Protein abundance in human OCI leukemia cells carrying a control sgRNA [1-205 of 2871]

Cells of an OCI-series human leukemia line carrying a scrambled, non-targeting CRISPR guide RNA were treated with DMSO vehicle, and their whole-cell proteome was measured by label-free mass spectrometry. These are control cells in a study of PRLX-93936 and BMS-214662, clinically tested compounds (BMS-214662 was developed as a farnesyltransferase inhibitor) that the study shows are molecular glues that bind the E3 ubiquitin ligase TRIM21 and induce degradation of nucleoporins. The scrambled guide controls for CRISPR editing of genes such as TRIM21.

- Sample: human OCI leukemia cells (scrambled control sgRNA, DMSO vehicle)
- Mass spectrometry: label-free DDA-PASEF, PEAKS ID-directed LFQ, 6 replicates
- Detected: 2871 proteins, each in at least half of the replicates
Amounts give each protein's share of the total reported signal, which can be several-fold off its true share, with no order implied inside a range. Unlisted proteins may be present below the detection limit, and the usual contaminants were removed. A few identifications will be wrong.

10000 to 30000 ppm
{"gene": "ENO1", "protein name": "Alpha-enolase"}
{"gene": "GAPDH", "protein name": "Glyceraldehyde-3-phosphate dehydrogenase"}
{"gene": "GPI", "protein name": "Glucose-6-phosphate isomerase"}
{"gene": "H4C1", "protein name": "Histone H4"}
{"gene": "HNRNPA2B1", "protein name": "Heterogeneous nuclear ribonucleoproteins A2/B1"}
{"gene": "HSPA8", "protein name": "Heat shock cognate 71 kDa protein"}
{"gene": "HSPD1", "protein name": "60 kDa heat shock protein, mitochondrial"}
{"gene": "MSN", "protein name": "Moesin"}
{"gene": "P4HB", "protein name": "Protein disulfide-isomerase"}
{"gene": "PKM", "protein name": "Pyruvate kinase PKM"}

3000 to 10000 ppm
{"gene": "ALDOA", "protein name": "Fructose-bisphosphate aldolase A"}
{"gene": "ANXA6", "protein name": "Annexin A6"}
{"gene": "CAP1", "protein name": "Adenylyl cyclase-associated protein 1"}
{"gene": "CCT4", "protein name": "T-complex protein 1 subunit delta"}
{"gene": "CCT5", "protein name": "T-complex protein 1 subunit epsilon"}
{"gene": "CCT8", "protein name": "T-complex protein 1 subunit theta"}
{"gene": "CLIC1", "protein name": "Chloride intracellular channel protein 1"}
{"gene": "CORO1A", "protein name": "Coronin-1A"}
{"gene": "CTSD", "protein name": "Cathepsin D"}
{"gene": "EEF1A1", "protein name": "Elongation factor 1-alpha 1"}
{"gene": "EEF2", "protein name": "Elongation factor 2"}
{"gene": "FABP5", "protein name": "Fatty acid-binding protein 5"}
{"gene": "FLNA", "protein name": "Filamin-A"}
{"gene": "GLO1", "protein name": "Lactoylglutathione lyase"}
{"gene": "HNRNPA3", "protein name": "Heterogeneous nuclear ribonucleoprotein A3"}
{"gene": "HNRNPU", "protein name": "Heterogeneous nuclear ribonucleoprotein U"}
{"gene": "HSP90AA1", "protein name": "Heat shock protein HSP 90-alpha"}
{"gene": "HSP90AB1", "protein name": "Heat shock protein HSP 90-beta"}
{"gene": "HSP90B1", "protein name": "Endoplasmin"}
{"gene": "HSPA5", "protein name": "Endoplasmic reticulum chaperone BiP"}
{"gene": "HSPA9", "protein name": "Stress-70 protein, mitochondrial"}
{"gene": "HSPE1", "protein name": "10 kDa heat shock protein, mitochondrial"}
{"gene": "LDHB", "protein name": "L-lactate dehydrogenase B chain"}
{"gene": "MDH2", "protein name": "Malate dehydrogenase, mitochondrial"}
{"gene": "MYH9", "protein name": "Myosin-9"}
{"gene": "NCL", "protein name": "Nucleolin"}
{"gene": "NPM1", "protein name": "Nucleophosmin"}
{"gene": "PDIA3", "protein name": "Protein disulfide-isomerase A3"}
{"gene": "PGK1", "protein name": "Phosphoglycerate kinase 1"}
{"gene": "PPIA", "protein name": "Peptidyl-prolyl cis-trans isomerase A"}
{"gene": "PPIB", "protein name": "Peptidyl-prolyl cis-trans isomerase B"}
{"gene": "RPL11", "protein name": "Large ribosomal subunit protein uL5"}
{"gene": "RPL13", "protein name": "Large ribosomal subunit protein eL13"}
{"gene": "RPL22", "protein name": "Large ribosomal subunit protein eL22"}
{"gene": "RPL4", "protein name": "Large ribosomal subunit protein uL4"}
{"gene": "RPL5", "protein name": "Large ribosomal subunit protein uL18"}
{"gene": "RPS12", "protein name": "Small ribosomal subunit protein eS12"}
{"gene": "RPS19", "protein name": "Small ribosomal subunit protein eS19"}
{"gene": "RPS3A", "protein name": "Small ribosomal subunit protein eS1"}
{"gene": "S100A11", "protein name": "Protein S100-A11"}
{"gene": "SERBP1", "protein name": "SERPINE1 mRNA-binding protein 1"}
{"gene": "STMN1", "protein name": "Stathmin"}
{"gene": "TAGLN2", "protein name": "Transgelin-2"}
{"gene": "TKT", "protein name": "Transketolase"}
{"gene": "TMSB4X", "protein name": "Thymosin beta-4"}
{"gene": "VCP", "protein name": "Transitional endoplasmic reticulum ATPase"}

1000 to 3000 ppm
{"gene name": "ACTB", "name": "Actin, cytoplasmic 1"}
{"gene name": "ACTG1", "name": "Actin, cytoplasmic 2"}
{"gene name": "ACTR3", "name": "Actin-related protein 3"}
{"gene name": "AHCY", "name": "Adenosylhomocysteinase"}
{"gene name": "AK2", "name": "Adenylate kinase 2, mitochondrial"}
{"gene name": "ANXA2", "name": "Annexin A2"}
{"gene name": "ARHGDIB", "name": "Rho GDP-dissociation inhibitor 2"}
{"gene name": "ATIC", "name": "Bifunctional purine biosynthesis protein ATIC"}
{"gene name": "ATP5F1A", "name": "ATP synthase F(1) complex subunit alpha, mitochondrial"}
{"gene name": "ATP5F1B", "name": "ATP synthase F(1) complex subunit beta, mitochondrial"}
{"gene name": "CACYBP", "name": "Calcyclin-binding protein"}
{"gene name": "CALR", "name": "Calreticulin"}
{"gene name": "CAPG", "name": "Macrophage-capping protein"}
{"gene name": "CCT2", "name": "T-complex protein 1 subunit beta"}
{"gene name": "CCT3", "name": "T-complex protein 1 subunit gamma"}
{"gene name": "CCT6A", "name": "T-complex protein 1 subunit zeta"}
{"gene name": "CES1", "name": "Liver carboxylesterase 1"}
{"gene name": "CFL1", "name": "Cofilin-1"}
{"gene name": "DHX9", "name": "ATP-dependent RNA helicase A"}
{"gene name": "ECH1", "name": "Delta(3,5)-Delta(2,4)-dienoyl-CoA isomerase, mitochondrial"}
{"gene name": "EEF1B2", "name": "Elongation factor 1-beta"}
{"gene name": "EFHD2", "name": "EF-hand domain-containing protein D2"}
{"gene name": "EIF2A", "name": "Eukaryotic translation initiation factor 2A"}
{"gene name": "EIF3H", "name": "Eukaryotic translation initiation factor 3 subunit H"}
{"gene name": "EIF4A1", "name": "Eukaryotic initiation factor 4A-I"}
{"gene name": "ENO3", "name": "Beta-enolase"}
{"gene name": "EPRS1", "name": "Bifunctional glutamate/proline--tRNA ligase"}
{"gene name": "FKBP1A", "name": "Peptidyl-prolyl cis-trans isomerase FKBP1A"}
{"gene name": "FKBP5", "name": "Peptidyl-prolyl cis-trans isomerase FKBP5"}
{"gene name": "GART", "name": "Trifunctional purine biosynthetic protein adenosine-3"}
{"gene name": "GDI2", "name": "Rab GDP dissociation inhibitor beta"}
{"gene name": "GSTP1", "name": "Glutathione S-transferase P"}
{"gene name": "H1-2", "name": "Histone H1.2"}
{"gene name": "H1-4", "name": "Histone H1.4"}
{"gene name": "H1-5", "name": "Histone H1.5"}
{"gene name": "H2AZ1", "name": "Histone H2A.Z"}
{"gene name": "HADHA", "name": "Trifunctional enzyme subunit alpha, mitochondrial"}
{"gene name": "HMGB1", "name": "High mobility group protein B1"}
{"gene name": "HMGB1P1", "name": "High mobility group protein B1-like 1"}
{"gene name": "HMGB2", "name": "High mobility group protein B2"}
{"gene name": "HNRNPA1", "name": "Heterogeneous nuclear ribonucleoprotein A1"}
{"gene name": "HNRNPD", "name": "Heterogeneous nuclear ribonucleoprotein D0"}
{"gene name": "HNRNPDL", "name": "Heterogeneous nuclear ribonucleoprotein D-like"}
{"gene name": "HNRNPF", "name": "Heterogeneous nuclear ribonucleoprotein F"}
{"gene name": "HNRNPK", "name": "Heterogeneous nuclear ribonucleoprotein K"}
{"gene name": "HNRNPL", "name": "Heterogeneous nuclear ribonucleoprotein L"}
{"gene name": "HNRNPM", "name": "Heterogeneous nuclear ribonucleoprotein M"}
{"gene name": "HNRNPR", "name": "Heterogeneous nuclear ribonucleoprotein R"}
{"gene name": "HSP90AB3P", "name": "Putative heat shock protein HSP 90-beta-3"}
{"gene name": "HSPA1A", "name": "Heat shock 70 kDa protein 1A"}
{"gene name": "HSPH1", "name": "Heat shock protein 105 kDa"}
{"gene name": "IDH2", "name": "Isocitrate dehydrogenase [NADP], mitochondrial"}
{"gene name": "IMPDH2", "name": "Inosine-5'-monophosphate dehydrogenase 2"}
{"gene name": "IQGAP1", "name": "Ras GTPase-activating-like protein IQGAP1"}
{"gene name": "KHSRP", "name": "Far upstream element-binding protein 2"}
{"gene name": "LCP1", "name": "Plastin-2"}
{"gene name": "LDHA", "name": "L-lactate dehydrogenase A chain"}
{"gene name": "LRPPRC", "name": "Leucine-rich PPR motif-containing protein, mitochondrial"}
{"gene name": "LRRC59", "name": "Leucine-rich repeat-containing protein 59"}
{"gene name": "MKI67", "name": "Proliferation marker protein Ki-67"}
{"gene name": "MNDA", "name": "Myeloid cell nuclear differentiation antigen"}
{"gene name": "NHERF1", "name": "Na(+)/H(+) exchange regulatory cofactor NHE-RF1"}
{"gene name": "NME1", "name": "Nucleoside diphosphate kinase A"}
{"gene name": "NME2", "name": "Nucleoside diphosphate kinase B"}
{"gene name": "NOLC1", "name": "Nucleolar and coiled-body phosphoprotein 1"}
{"gene name": "NONO", "name": "Non-POU domain-containing octamer-binding protein"}
{"gene name": "OLA1", "name": "Obg-like ATPase 1"}
{"gene name": "PA2G4", "name": "Proliferation-associated protein 2G4"}
{"gene name": "PAICS", "name": "Bifunctional phosphoribosylaminoimidazole carboxylase/phosphoribosylaminoimidazole succinocarboxamide synthetase"}
{"gene name": "PARP1", "name": "Poly [ADP-ribose] polymerase 1"}
{"gene name": "PCNA", "name": "Proliferating cell nuclear antigen"}
{"gene name": "PDIA6", "name": "Protein disulfide-isomerase A6"}
{"gene name": "PFN1", "name": "Profilin-1"}
{"gene name": "PGAM1", "name": "Phosphoglycerate mutase 1"}
{"gene name": "PGD", "name": "6-phosphogluconate dehydrogenase, decarboxylating"}
{"gene name": "PRDX1", "name": "Peroxiredoxin-1"}
{"gene name": "PSMD11", "name": "26S proteasome non-ATPase regulatory subunit 11"}
{"gene name": "PTBP1", "name": "Polypyrimidine tract-binding protein 1"}
{"gene name": "PTGES3", "name": "Prostaglandin E synthase 3"}
{"gene name": "RACK1", "name": "Small ribosomal subunit protein RACK1"}
{"gene name": "RALY", "name": "RNA-binding protein Raly"}
{"gene name": "RAN", "name": "GTP-binding nuclear protein Ran"}
{"gene name": "RANBP1", "name": "Ran-specific GTPase-activating protein"}
{"gene name": "RCC2", "name": "Protein RCC2"}
{"gene name": "RHOA", "name": "Transforming protein RhoA"}
{"gene name": "RPL10", "name": "Large ribosomal subunit protein uL16"}
{"gene name": "RPL10A", "name": "Large ribosomal subunit protein uL1"}
{"gene name": "RPL13A", "name": "Large ribosomal subunit protein uL13"}
{"gene name": "RPL14", "name": "Large ribosomal subunit protein eL14"}
{"gene name": "RPL19", "name": "Large ribosomal subunit protein eL19"}
{"gene name": "RPL23A", "name": "Large ribosomal subunit protein uL23"}
{"gene name": "RPL27A", "name": "Large ribosomal subunit protein uL15"}
{"gene name": "RPL3", "name": "Large ribosomal subunit protein uL3"}
{"gene name": "RPL30", "name": "Large ribosomal subunit protein eL30"}
{"gene name": "RPL32", "name": "Large ribosomal subunit protein eL32"}
{"gene name": "RPL34", "name": "Large ribosomal subunit protein eL34"}
{"gene name": "RPL35A", "name": "Large ribosomal subunit protein eL33"}
{"gene name": "RPL38", "name": "Large ribosomal subunit protein eL38"}
{"gene name": "RPL6", "name": "Large ribosomal subunit protein eL6"}
{"gene name": "RPL7", "name": "Large ribosomal subunit protein uL30"}
{"gene name": "RPL7A", "name": "Large ribosomal subunit protein eL8"}
{"gene name": "RPL8", "name": "Large ribosomal subunit protein uL2"}
{"gene name": "RPLP0", "name": "Large ribosomal subunit protein uL10"}
{"gene name": "RPLP2", "name": "Large ribosomal subunit protein P2"}
{"gene name": "RPN1", "name": "Dolichyl-diphosphooligosaccharide--protein glycosyltransferase subunit 1"}
{"gene name": "RPS11", "name": "Small ribosomal subunit protein uS17"}
{"gene name": "RPS13", "name": "Small ribosomal subunit protein uS15"}
{"gene name": "RPS14", "name": "Small ribosomal subunit protein uS11"}
{"gene name": "RPS16", "name": "Small ribosomal subunit protein uS9"}
{"gene name": "RPS17", "name": "Small ribosomal subunit protein eS17"}
{"gene name": "RPS18", "name": "Small ribosomal subunit protein uS13"}
{"gene name": "RPS2", "name": "Small ribosomal subunit protein uS5"}
{"gene name": "RPS20", "name": "Small ribosomal subunit protein uS10"}
{"gene name": "RPS21", "name": "Small ribosomal subunit protein eS21"}
{"gene name": "RPS24", "name": "Small ribosomal subunit protein eS24"}
{"gene name": "RPS25", "name": "Small ribosomal subunit protein eS25"}
{"gene name": "RPS28", "name": "Small ribosomal subunit protein eS28"}
{"gene name": "RPS29", "name": "Small ribosomal subunit protein uS14"}
{"gene name": "RPS3", "name": "Small ribosomal subunit protein uS3"}
{"gene name": "RPS4X", "name": "Small ribosomal subunit protein eS4, X isoform"}
{"gene name": "RPS6", "name": "Small ribosomal subunit protein eS6"}
{"gene name": "RPS7", "name": "Small ribosomal subunit protein eS7"}
{"gene name": "RPS8", "name": "Small ribosomal subunit protein eS8"}
{"gene name": "RPS9", "name": "Small ribosomal subunit protein uS4"}
{"gene name": "RPSA", "name": "Small ribosomal subunit protein uS2"}
{"gene name": "S100A4", "name": "Protein S100-A4"}
{"gene name": "SFPQ", "name": "Splicing factor, proline- and glutamine-rich"}
{"gene name": "SH3BGRL3", "name": "SH3 domain-binding glutamic acid-rich-like protein 3"}
{"gene name": "SND1", "name": "Staphylococcal nuclease domain-containing protein 1"}
{"gene name": "SSB", "name": "Lupus La protein"}
{"gene name": "STIP1", "name": "Stress-induced-phosphoprotein 1"}
{"gene name": "TALDO1", "name": "Transaldolase"}
{"gene name": "TCP1", "name": "T-complex protein 1 subunit alpha"}
{"gene name": "TLN1", "name": "Talin-1"}
{"gene name": "TMSB10", "name": "Thymosin beta-10"}
{"gene name": "TPI1", "name": "Triosephosphate isomerase"}
{"gene name": "TPM4", "name": "Tropomyosin alpha-4 chain"}
{"gene name": "TPR", "name": "Nucleoprotein TPR"}
{"gene name": "TRIM28", "name": "Transcription intermediary factor 1-beta"}
{"gene name": "TUBB", "name": "Tubulin beta chain"}
{"gene name": "TUBB4A", "name": "Tubulin beta-4A chain"}
{"gene name": "TUFM", "name": "Elongation factor Tu, mitochondrial"}
{"gene name": "TXN", "name": "Thioredoxin"}
{"gene name": "UBA1", "name": "Ubiquitin-like modifier-activating enzyme 1"}
{"gene name": "XRCC5", "name": "X-ray repair cross-complementing protein 5"}
{"gene name": "XRCC6", "name": "X-ray repair cross-complementing protein 6"}
{"gene name": "YWHAE", "name": "14-3-3 protein epsilon"}
{"gene name": "YWHAQ", "name": "14-3-3 protein theta"}
{"gene name": "YWHAZ", "name": "14-3-3 protein zeta/delta"}

Glycolytic enzymes, chaperones and ribosomal proteins dominate the top of the list. Coronin-1A, LCP2 and BTK are also detected, consistent with a hematopoietic origin. Cathepsin D and the ER folding enzymes P4HB, PDIA3, PPIB and HSPA5 rank fairly high.